Ezhip – EZH inhibitory protein, Mus musculus [B1B0V2]

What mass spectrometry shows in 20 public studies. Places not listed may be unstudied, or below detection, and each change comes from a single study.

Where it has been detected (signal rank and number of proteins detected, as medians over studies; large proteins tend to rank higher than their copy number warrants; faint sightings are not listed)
- late 2-cell embryo	#12 of 5200 (2 studies, 10 to 15)
- late 1-cell embryo	#20 of 5200 (2 studies, 20 to 21)
- MII oocytes	#50 of 5200 (2 studies, 36 to 65)
- morula	#130 of 2400 (4 studies, 24 to 220)
- 8-cell embryo	#110 of 1400 (3 studies, 21 to 170)
- 4-cell embryo	#130 of 1400 (3 studies, 15 to 150)
- blastocyst	#220 of 3200 (4 studies, 62 to 300)
- 2-cell embryo	#180 of 1500 (1 study)
- 1-cell embryo	#200 of 1500 (1 study)
- oocytes	#270 of 2000 (5 studies, 120 to 3000)
- metaphase II oocytes	#290 of 1600 (1 study)
- oocytes and preimplantation embryos	#430 of 2600 (1 study)
- spermatogonia	#2600 of 4600 (1 study)
- testis	#5600 of 9600 (2 studies, 4300 to 6900)

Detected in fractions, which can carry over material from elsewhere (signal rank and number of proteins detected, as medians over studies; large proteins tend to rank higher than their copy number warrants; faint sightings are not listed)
- leptotene/zygotene spermatocytes, chromatin	#190 of 1700 (1 study)

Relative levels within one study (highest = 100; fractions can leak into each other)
- late 2-cell embryo 100, late 1-cell embryo 60, MII oocytes 42
- 4-cell embryo 100, late 2-cell embryo 81, 8-cell embryo 71, morula 70, down to blastocyst 24

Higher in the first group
- cultured early preimplantation embryos of mice | untreated culture for 12 h vs 0 h | 3.7-fold (n=2)
- mouse oocytes and preimplantation embryos | late 1-cell embryo vs MII oocyte | 2.1-fold (n=3)
- oocytes isolated from mouse ovaries | postnatal day 5 vs day 2 | 7.1-fold (n=6)

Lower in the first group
- cultured early preimplantation embryos of mice | MG132 (9 h) vs untreated (9 h) | 1.8-fold (n=2)
- oocytes isolated from mouse ovaries | postnatal day 21 vs day 15 | 1.8-fold (n=6)

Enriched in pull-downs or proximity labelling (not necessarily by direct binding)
- anti-FLAG pull-downs from nuclear extracts of mouse embryonic stem cells | Flag-SUZ12-L pull-down vs untagged Suz12 knockout | quantified only in SUZ12-L rescue (n=3)
- immunoprecipitations from nuclear extracts of mouse E14 embryonic stem cells | anti-SUZ12 IP vs IgG control IP | quantified only in SUZ12 WT (n=3)
- anti-FLAG pull-downs from testis nuclear extracts of adult mice | Flag-EZH1 pull-down vs untagged control | quantified only in EZH1-Flag (n=3)
- anti-FLAG pull-downs from testis nuclear extracts of adult mice | Flag-EZH2 pull-down vs untagged control | quantified only in EZH2-Flag (n=2)

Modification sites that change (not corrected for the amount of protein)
- T256 phosphorylation (B1B0V2): mouse embryonic stem cells grown in SILAC medium | etoposide (0.5 µM, 4 h) vs untreated | 1.6-fold lower (n=2)